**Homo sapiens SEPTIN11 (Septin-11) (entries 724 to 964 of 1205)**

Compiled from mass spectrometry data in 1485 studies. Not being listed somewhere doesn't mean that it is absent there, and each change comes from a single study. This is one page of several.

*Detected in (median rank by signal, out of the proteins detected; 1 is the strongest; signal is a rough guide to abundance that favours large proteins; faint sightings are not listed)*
- primary hepatocytes  rank 1800 of 5400 (2 studies, 1700 to 2000)
- duodenum  rank 910 of 1300 (2 studies, 820 to 1000)
- MOLM-13 cells  rank 1700 of 4800 (4 studies, 930 to 2200)
- VL-17A cells  rank 2000 of 6100 (1 study)
- right ventricle myocardium  rank 1300 of 2600 (1 study)
- HGEK-16 gingival keratinocytes (Homo sapiens with Aggregatibacter aphrophilus with Aggregatibacter actinomycetemcomitans)  rank 1500 of 3300 (1 study)
- THP-1 cells (Homo sapiens with Mycobacterium marinum)  rank 1400 of 3100 (1 study)
- Calu-3 cells  rank 2200 of 7400 (2 studies, 2000 to 2400)
- intestinal organoid monolayers (Homo sapiens with microbial community)  rank 2000 of 6300 (1 study)
- bone marrow reticulocytes  rank 1100 of 1700 (1 study)
- urothelial tumor cells  rank 1600 of 3700 (1 study)
- KURAMOCHI cells  rank 1800 of 5100 (1 study)
- pancreatic cancer cells  rank 2000 of 6300 (3 studies, 600 to 2100)
- PLB-985 cells  rank 2000 of 5900 (1 study)
- Burkitt lymphoma tumor  rank 1800 of 4900 (1 study)
- LM3 cells  rank 1900 of 5300 (1 study)
- blastocyst  rank 2000 of 5800 (1 study)
- acute myeloid leukemia cells  rank 1700 of 4300 (1 study)
- CD3+ T cells  rank 1500 of 3100 (1 study)
- SiHa cells  rank 990 of 1400 (1 study)
- induced regulatory T cells  rank 1500 of 3500 (1 study)
- MCF7 and T47D cells  rank 2300 of 7400 (1 study)
- iPSC-derived neuronal cells  rank 2300 of 7600 (1 study)
- Huh7 cells (Homo sapiens with SARS coronavirus)  rank 2200 of 6500 (1 study)
- EOL-1 cells  rank 2100 of 5900 (1 study)
- MUTZ-3 cells  rank 1800 of 4200 (1 study)
- KMS-34 cells  rank 1900 of 4700 (1 study)
- urothelial cells (Homo sapiens with BK polyomavirus)  rank 2400 of 7500 (1 study)
- CaOV3 cells  rank 2000 of 5000 (1 study)
- SF188 cells  rank 1500 of 2800 (1 study)
- SNU-423 cells  rank 2200 of 6600 (1 study)
- activated CD4+ T cells  rank 1600 of 3400 (1 study)
- gastric tumor tissue immune cells  rank 1100 of 1600 (1 study)
- oral squamous cell carcinoma tissue  rank 1200 of 1700 (1 study)
- H1944 cells  rank 1500 of 2700 (1 study)
- tear fluid  rank 1600 of 3000 (3 studies, 1200 to 1600)
- myocardium  rank 1500 of 2800 (1 study)
- HCC827 cells  rank 1900 of 4500 (2 studies, 640 to 3200)
- HL-60 cells  rank 1900 of 4600 (4 studies, 1100 to 2300)
- skeletal muscle  rank 1600 of 3200 (7 studies, 760 to 2700)
- KG-1 cells  rank 2200 of 6000 (1 study)
- hepatocyte spheroids  rank 1600 of 3200 (3 studies, 1300 to 1800)
- hepatocytes  rank 1700 of 3500 (7 studies, 1300 to 2000)
- urothelial cells  rank 2500 of 7500 (1 study)
- CD4+CCR6+ T cells  rank 2100 of 5000 (1 study)
- peripheral blood AML blasts  rank 2200 of 5500 (1 study)
- VM-Cub-1 cells  rank 1400 of 2400 (1 study)
- RMG-1 cells  rank 1500 of 2500 (1 study)
- SK-BR-3 cells  rank 2200 of 5600 (3 studies, 2000 to 3100)
- amniotic fluid cells  rank 1500 of 2700 (1 study)
- stem cell-derived islets  rank 2000 of 4700 (1 study)
- RT-112 cells  rank 1500 of 2600 (2 studies, 1300 to 1800)
- bile duct  rank 1600 of 2800 (2 studies, 510 to 2600)
- KBM-7 cells  rank 2600 of 7500 (1 study)
- KG-1a cells  rank 2300 of 6000 (1 study)
- intrahepatic cholangiocarcinoma cell lines  rank 1600 of 2700 (1 study)
- A549 cells (Homo sapiens with Simian adenovirus Y25 with Severe acute respiratory syndrome coronavirus 2)  rank 2400 of 6400 (1 study)
- hippocampal graft (Homo sapiens with Mus musculus)  rank 2700 of 7600 (1 study)
- esophageal epithelium  rank 1500 of 2500 (1 study)
- ES-2 cells  rank 2200 of 4800 (1 study)
- UMRC-2 cells  rank 1500 of 2400 (1 study)
- HGEK-16 gingival keratinocytes (Homo sapiens with Aggregatibacter actinomycetemcomitans)  rank 1800 of 3300 (1 study)
- TEX cells  rank 2600 of 6800 (1 study)
- vertebra  rank 2400 of 5700 (1 study)
- chronic lymphocytic leukemia cells  rank 2000 of 3800 (3 studies, 430 to 2300)
- CD8+ CAR-T cells  rank 2600 of 6400 (1 study)
- RS4;11 cells  rank 2500 of 5800 (1 study)
- cartilage chondrocytes  rank 1900 of 3100 (1 study)
- cervical squamous cell carcinoma cells  rank 2700 of 6300 (1 study)
- SNU-C5 cells (Homo sapiens with Escherichia coli)  rank 3200 of 9100 (1 study)
- uterine fluid  rank 1600 of 2400 (1 study)
- mammary xenograft tumor (Homo sapiens with Mus musculus)  rank 3000 of 8100 (1 study)
- naive T cells  rank 2500 of 5400 (1 study)
- CHLA-266 cells  rank 1900 of 2700 (1 study)
- pelvis  rank 2600 of 5400 (1 study)
- intracellular in epithelial cells (Pseudomonas aeruginosa with Homo sapiens)  rank 2300 of 4200 (1 study)
- NIH:OVCAR-3 cells  rank 2600 of 4900 (1 study)
- regulatory T cells  rank 2000 of 3100 (1 study)
- OVSAHO cells  rank 2600 of 5000 (1 study)
- pleura  rank 2700 of 5500 (1 study)
- SUP-T1 cells  rank 2000 of 3100 (1 study)
- monocytes  rank 2000 of 3000 (1 study)
- ML-2 cells  rank 2800 of 5800 (1 study)
- conventional CD4+ T cells  rank 2000 of 3000 (1 study)
- HFFF2 cells (Homo sapiens with Human betaherpesvirus 5)  rank 3100 of 6800 (1 study)
- KARPAS-45 cells  rank 2200 of 3400 (1 study)
- U937 cells  rank 3100 of 6400 (1 study)
- RERF-LC-KJ cells  rank 2200 of 3300 (1 study)
- RPMI-8226 cells  rank 3100 of 6200 (2 studies, 2700 to 3500)
- low-density neutrophils  rank 2200 of 3200 (1 study)
- SNU-C5 cells  rank 3600 of 8000 (1 study)
- intermediate monocytes  rank 2600 of 4100 (1 study)
- JJN-3 cells  rank 3700 of 8400 (1 study)
- ovarian clear cell carcinoma cells  rank 3200 of 6100 (1 study)
- MDA-MB-231-LM2 cells  rank 3100 of 5600 (1 study)
- soleus muscle  rank 2900 of 4700 (2 studies, 1700 to 4000)
- NCI-H929 cells  rank 3900 of 8500 (1 study)
- skull bone marrow  rank 2900 of 4300 (1 study)
- neutrophils  rank 3500 of 5000 (1 study)
- OCI-Ly1 cells  rank 4400 of 7900 (1 study)
- bone marrow plasma cells  rank 4000 of 5900 (1 study)
- K029A cells  rank 4300 of 6600 (1 study)
- U1 cells (Homo sapiens with Human immunodeficiency virus 1)  rank 4500 of 6400 (1 study)

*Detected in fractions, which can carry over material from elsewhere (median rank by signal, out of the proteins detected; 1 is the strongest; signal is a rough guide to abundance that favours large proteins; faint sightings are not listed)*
- cerebral cortex, sarkosyl-insoluble fraction  rank 4 of 1800 (1 study)
- cerebral cortex, synaptoneurosomes  rank 120 of 5400 (1 study)
- brain, total lysate  rank 67 of 1100 (1 study)
- BEAS-2B cells, nucleus  rank 120 of 3600 (1 study)
- frontal cortex, high-speed pellet  rank 69 of 1100 (1 study)
- fibroblasts, mitochondria-enriched membranes  rank 120 of 3100 (1 study)
- iPSC-derived cardiac fibroblast matrix, decellularized extracellular matrix  rank 190 of 5700 (1 study)
- BLaER1 cells, chromatin  rank 200 of 4800 (1 study)
- cancer-associated myofibroblasts, culture medium  rank 91 of 1000 (1 study)
- white matter, extracellular vesicles  rank 180 of 3500 (1 study)
- frontal cortex, aggregate-depleted supernatant  rank 120 of 1500 (1 study)
- MDA-MB-231 cells, nucleus  rank 210 of 4600 (1 study)
- cerebral cortex, synaptosomes  rank 94 of 840 (1 study)
- Brodmann area 39 cortex, sarkosyl-insoluble fraction  rank 110 of 1200 (1 study)
- angular gyrus, sarkosyl-insoluble fraction  rank 290 of 7500 (1 study)
- glioblastoma cells, mitochondria-associated membranes  rank 300 of 7500 (1 study)
- iPSC-derived astrocytes, extracellular vesicles  rank 220 of 3600 (1 study)
- HD-MB03 cells, nucleus  rank 170 of 2200 (1 study)
- U2OS cells, mitochondria  rank 170 of 2100 (1 study)
- foreskin fibroblasts, cytoplasm  rank 290 of 5900 (1 study)
- MHCCLM3 cells, extracellular vesicles  rank 150 of 1500 (1 study)
- cerebral cortex, microvessels  rank 300 of 6100 (1 study)
- MOLM-14 cells, extracellular vesicles  rank 210 of 2800 (1 study)
- prefrontal cortex, large extracellular vesicles  rank 100 of 620 (1 study)
- kidney organoids, cellular fraction  rank 280 of 4100 (1 study)
- brain, sarkosyl-insoluble fraction  rank 230 of 2500 (1 study)
- iPSC-derived motor neurons, synaptosomes  rank 260 of 3300 (1 study)
- engineered vascular tissue, soluble extract  rank 420 of 8100 (1 study)
- fibroblasts, organelles (Homo sapiens with Murine respirovirus)  rank 390 of 6700 (1 study)
- brain, extracellular vesicles  rank 240 of 2400 (2 studies, 170 to 310)
- iPSC-derived astrocytes, extracellular vesicles (Homo sapiens with JC polyomavirus)  rank 300 of 3600 (1 study)
- iPSC-derived astrocytes, culture medium  rank 280 of 3100 (1 study)
- U2OS cells, microtubule-enriched residue  rank 270 of 2800 (1 study)
- fibroblasts, organelles  rank 420 of 6700 (1 study)
- MHCC97L cells, extracellular vesicles  rank 190 of 1500 (1 study)
- HEK293T cells, gel filtration complex fractions  rank 200 of 1500 (1 study)
- iPSC-derived cortical neurons, insoluble fraction  rank 290 of 3200 (1 study)
- HL-60 cells, nucleus  rank 220 of 1900 (1 study)
- fibroblasts, nucleus  rank 420 of 6600 (1 study)
- HUVEC, culture medium  rank 300 of 3100 (1 study)
- fibroblasts, nucleus (Homo sapiens with Murine respirovirus)  rank 440 of 6600 (1 study)
- spinal cord, synaptoneurosomes  rank 400 of 5500 (1 study)
- MDA-MB-231 cells, mitochondria  rank 250 of 2100 (1 study)
- virions (Human betaherpesvirus 5 with Homo sapiens)  rank 260 of 2300 (2 studies, 160 to 360)
- BJ fibroblasts, protein aggregates  rank 210 of 1500 (1 study)
- engineered vascular tissue, ECM-enriched extract (guanidine)  rank 480 of 7800 (1 study)
- brain microvessels, microvessels  rank 230 of 1600 (1 study)
- liver, RIPA-insoluble fraction  rank 230 of 1600 (1 study)
- LNCaP cells, extracellular vesicles  rank 360 of 3800 (1 study)
- HEK293F cells, microsomes  rank 350 of 3500 (1 study)
- middle frontal gyrus, membranes  rank 250 of 1700 (1 study)
- MCF-12F cells, mitochondria  rank 280 of 2100 (1 study)
- WI-26 fibroblasts, culture medium  rank 280 of 2000 (1 study)
- aortic valve, core matrisome extract  rank 170 of 740 (1 study)
- HEK293F cells, sucrose cushion pellet  rank 290 of 2000 (1 study)
- kidney organoids, extracellular matrix  rank 380 of 3500 (1 study)
- placenta, extracellular matrix  rank 210 of 1100 (1 study)
- IMR-90 cells, lysosomes  rank 230 of 1300 (1 study)
- neuroblastoma tumoroids, culture medium  rank 240 of 1200 (1 study)
- KBM-7 cells, chromatin  rank 390 of 3200 (1 study)
- myotubes, culture medium  rank 360 of 2500 (1 study)
- platelets, secretome  rank 320 of 1900 (1 study)
- angular gyrus, Sarkosyl-soluble fraction  rank 460 of 4000 (1 study)
- breast cancer cell lines, culture medium  rank 280 of 1500 (1 study)
- frontal cortex, sarkosyl-insoluble fraction  rank 280 of 1400 (2 studies, 170 to 380)
- prefrontal cortex, extracellular vesicles  rank 210 of 820 (1 study)
- frontal cortex, extracellular matrix  rank 230 of 900 (1 study)
- HCT116 cells, membranes  rank 470 of 3800 (1 study)
- AC16 cells, extracellular vesicles  rank 350 of 2000 (1 study)
- aorta, anion exchange late peak  rank 320 of 1700 (1 study)
- dental pulp stem cells, culture medium  rank 380 of 2300 (1 study)
- trophectoderm stem cells, nanovesicles  rank 370 of 2100 (1 study)
- HEK293 cells, soluble fraction  rank 520 of 4200 (1 study)
- HS-5 cells, culture medium  rank 360 of 1900 (1 study)
- HEK293F cells, cytoplasm  rank 640 of 5700 (1 study)
- aorta, heparin cation exchange peak  rank 360 of 1900 (1 study)
- caudate nucleus, extracellular vesicles  rank 240 of 840 (1 study)
- JEG-3 cells, extracellular vesicles (Homo sapiens with Zika virus)  rank 340 of 1600 (1 study)
- vascular smooth muscle cells, extracellular vesicles  rank 530 of 3900 (1 study)
- MDA-MB-231 cells, extracellular vesicles  rank 380 of 1900 (3 studies, 210 to 450)
- bone marrow mesenchymal stem cells, culture medium  rank 260 of 870 (1 study)
- brain, extracellular matrix  rank 300 of 1200 (1 study)
- stem cells from human exfoliated deciduous teeth, culture medium  rank 400 of 2100 (1 study)
- LS1034 cells, culture medium  rank 670 of 5700 (1 study)
- pancreatic stellate cells, cell surface  rank 370 of 1800 (1 study)
- trophectoderm stem cells, extracellular vesicles  rank 420 of 2300 (1 study)
- pancreatic ductal adenocarcinoma cells, secretome  rank 500 of 3100 (1 study)
- fibroblasts, mitochondria  rank 440 of 2300 (1 study)
- Huh7 cells, culture medium  rank 350 of 1400 (1 study)
- T47D cells, mitochondria  rank 420 of 2100 (1 study)
- aorta, whole extract  rank 420 of 2000 (1 study)
- U2OS cells, mitochondria-enriched membranes  rank 590 of 3900 (1 study)
- NCCIT cells, membranes  rank 560 of 3400 (1 study)
- HEK293F cells, nucleus  rank 680 of 5100 (1 study)
- MCF7 cells, membrane and organelle fraction  rank 410 of 1800 (1 study)
- Jurkat cells, extracellular vesicles  rank 530 of 3100 (2 studies, 360 to 710)
- HEK293T cells, microsomes  rank 770 of 6400 (1 study)
- substantia nigra, synaptosomes  rank 320 of 1100 (1 study)
- SUIT-2 cells, culture medium  rank 430 of 1900 (1 study)
- bone marrow mesenchymal stromal cells, culture medium  rank 440 of 1900 (1 study)
- MDA-MB-468 cells, culture medium  rank 490 of 2400 (1 study)
- IMR-5 cells, plasma membrane  rank 670 of 4500 (1 study)
- MIHA cells, extracellular vesicles  rank 430 of 1800 (1 study)
- HAP1 cells, nucleus  rank 500 of 2400 (1 study)
- OE21 cells, culture medium  rank 360 of 1200 (1 study)
- ascites, extracellular vesicles  rank 570 of 2900 (1 study)
- 3D bone model, culture medium  rank 500 of 2300 (1 study)
- HCT116 cells, culture medium  rank 520 of 2400 (2 studies, 360 to 690)
- U2OS cells, nucleus  rank 430 of 1600 (1 study)
- adipocytes, culture medium  rank 430 of 1600 (1 study)
- HAP1 cells, mitochondria  rank 570 of 2700 (1 study)
- MIA PaCa-2 cells, soluble fraction  rank 490 of 2000 (1 study)
- JEG-3 cells, extracellular vesicles  rank 450 of 1600 (1 study)
- neuroblastoma xenograft, plasma membrane  rank 740 of 4300 (1 study)
- glioblastoma cells, culture medium  rank 560 of 2300 (2 studies)
- mesenchymal stromal cells, extracellular vesicles  rank 540 of 2200 (1 study)
- brain microvascular endothelial cells, culture medium  rank 480 of 1700 (1 study)
- MCF-7 cells, extracellular vesicles  rank 550 of 2100 (3 studies, 430 to 680)
- MDA-MB-231 cells, culture medium  rank 620 of 2700 (1 study)
- 16HBE14o- cells, microvesicles  rank 740 of 3800 (1 study)
- breast adipose tissue, extracellular vesicles  rank 570 of 2300 (1 study)
- rhabdomyosarcoma cells, membranes  rank 800 of 4500 (1 study)
- MCF10A cells, extracellular vesicles  rank 550 of 2100 (1 study)
- PC-3 cells, extracellular vesicles  rank 730 of 3600 (1 study)
- MDA-MB-231 cells, cytosol  rank 800 of 4200 (1 study)
- MEG-01 cells, secretome  rank 600 of 2300 (1 study)
- MDS-L cells, nucleus  rank 610 of 2400 (1 study)
- virions (Zaire ebolavirus with Homo sapiens)  rank 720 of 3300 (1 study)
- 16HBE14o- cells, microvesicles (Homo sapiens with Mycobacteroides abscessus)  rank 850 of 4500 (1 study)
- SW480 cells, extracellular vesicles  rank 570 of 2000 (1 study)
- LoVo cells, culture medium  rank 580 of 2100 (1 study)
- Kelly cells, plasma membrane  rank 740 of 3400 (1 study)
- MDA-MB-231 cells, membranes  rank 850 of 4300 (1 study)
- SW480 cells, culture medium  rank 920 of 5100 (1 study)
- HEK293T cells, extracellular vesicles  rank 840 of 4200 (1 study)
- HIPEC cells, extracellular vesicles  rank 620 of 2200 (1 study)
- myoblasts, membranes  rank 720 of 3000 (1 study)
- hippocampus, lysis buffer extract  rank 880 of 4300 (1 study)